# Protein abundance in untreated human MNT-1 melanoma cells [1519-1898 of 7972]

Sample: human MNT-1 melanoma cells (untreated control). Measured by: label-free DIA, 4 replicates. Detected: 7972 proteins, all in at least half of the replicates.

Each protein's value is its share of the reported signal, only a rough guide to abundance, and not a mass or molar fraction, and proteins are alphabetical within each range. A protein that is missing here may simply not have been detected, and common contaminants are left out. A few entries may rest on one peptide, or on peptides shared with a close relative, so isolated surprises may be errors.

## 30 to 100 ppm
AAMP; AASS; ACAD9; ACIN1; ACSL4; ACSS2; ACTL6A; ADD1; ADPRS; ADSL; AHNAK; AIMP1; ALDH18A1; ALDH9A1; AMPD2; ANAPC1; ANKRD28; AP2A2; AP3M1.
APOL2; ARFGAP1; ARL2; ARL3; ATAD1; ATL3; ATP5F1E/ATP5F1EP2; ATP6AP2; BAG6; BOP1; BRIX1; BYSL; C5orf22; CAB39; CAB39L; CAD; CAPN2; CAT; CCAR2.
CCDC124; CCDC43; CCDC47; CD59; CDC5L; CDIPT; CDK4; CDKN2A; CDS2; CEP97; CFAP20; CHD4; CHMP1A; CHMP2B; CHP1; CKAP4; CKS1B; CLASP1; CLASP2.
CLIC4; CLINT1; CLNS1A; CLPTM1; COA7; COLGALT1; CORO7; COX20; COX7A2L; CPD; CPT1A; CRMP1; CRYZ; CSDE1; CSNK2A2; CSTF1; CUL1; CUL2; CYFIP1.
CYP27A1; DBNL; DCTPP1; DCXR; DDX23; DDX54; DIABLO; DIAPH1; DKC1; DLAT; DNAJA3; DNAJC2; DNAJC7; DNM1; DNPEP; DPP3; ECHDC1; ECI1; EDC4.
EEA1; EIF2B2; EIF2B5; ENO2; ENOPH1; ENY2; EPHA4; ERLIN1; EXOSC6; FAIM; FAM120A; FAM136A; FAM210A; FITM2; FLOT1; FLYWCH1; FMN1; FN1; FN3KRP.
FRK; GATD3; GFM1; GID8; GNAI1; GNL3; GOLT1B; GPS1; GRHPR; GRPEL1; GRSF1; GRWD1; GSDME; GSTM3; GSTT2/GSTT2B; GYG1; HAGH; HDAC2; HDGFL2.
HEXA; HMOX2; HP1BP3; HS1BP3; HSPA12A; HTATSF1; HTRA2; HUWE1; IDE; IFIT3; ILK; ILKAP; INPPL1; ITPA; ITPKB; IVD; IVNS1ABP; IWS1; JUP.
KDM5C; LACTB2; LAMTOR3; LARP1; LARS2; LBR; LIMA1; LNPEP; LRRK1; LSM8; LZIC; MAFF; MAP1S; MAP2K1; MAP7D1; MCM2; MCM4; MCMBP; MET.
MGST1; MIX23; MKI67; MLEC; MLPH; MOSPD2; MPST; MRPL13; MRPL14; MRPL17; MRPL23; MRPL24; MRPL38; MRPL4; MRPL41; MRPL53; MRPL9; MRPS16; MRPS28.
MRPS6; MTA2; MTFP1; MTX2; MVD; MXD3; MYADM; MYBBP1A; MYG1; MYO1B; NAA25; NAPG; NCK1; NCK2; NDUFAF2; NDUFB4; NDUFB7; NDUFS4; NDUFV1.
NHLRC2; NHP2; NIP7; NMD3; NME6; NOB1; NOC3L; NOMO2; NUDC; NUDCD2; NUDT11; NUP50; OSBPL11; OSBPL1A; OSGEP; OSTC; P3H1; P4HA1; PDLIM7.
PDXK; PES1; PEX19; PFAS; PHF5A; PHIP; PIK3R4; PINX1; PITPNA; PLCG1; PLEC; PLOD3; PMPCB; PNN; POLDIP2; POLE3; POLR1A; POLR2F; PON2.
PPCS; PPP1CB; PPP1CC; PPP1R12A; PPP2CB; PPP2R2A; PPP5C; PPP6C; PRAF2; PRCP; PREB; PREP; PRKACB; PRKAR2A; PRPF6; PSEN2; PTGR1; PTPN23; PYCR1.
RABL6; RAE1; RANBP3; RBM17; RCC2; RDH11; RDX; RER1; RETSAT; RFC2; RFC5; RFX5; RMDN3; RPA3; RPL36; RPS6KA1; RPS6KA3; RRM2; RSF1.
RUNX3; S100A10; SART3; SCAMP2; SCRN1; SCYL2; SEMA4C; SEPTIN10; SF3B4; SF3B5; SFXN3; SGPL1; SGTA; SH3GLB1; SLC16A1; SLC27A4; SLC30A7; SLC35B2; SLC7A1.
SMARCA1; SNAP23; SNRPF; SNTB2; SNX6; SON; SOX10; SPECC1L; SPNS1; SRC; SRRM1; SRSF10; SRSF5; STAT3; STK26; STOM; STUB1; SURF6; TARS2.
TBC1D15; TBCD; TCOF1; TEX264; THOP1; TICAM2/TMED7; TIMM23; TMED5; TMEM11; TMEM205; TMEM214; TMEM230; TMEM263; TMEM30A; TMEM70; TMOD3; TMX1; TMX2; TNPO3.
TOMM34; TOP2A; TP53RK; TPD52; TRIP13; TRNT1; TSPAN14; TST; TWF2; TXNDC9; TYR; U2SURP; UBE2A; UBE2E1; UBE2E3; UBE2Q1; UBLCP1; UBQLN2; UBTF.
UBXN7; UCHL3; UQCRQ; USO1; USP10; USP39; UTP18; VAMP7; VMA22; VPS18; VPS45; WASHC4; WDR12; WDR82; WDR91; XRCC1; YTHDF3; ZC3H15; ZRANB2.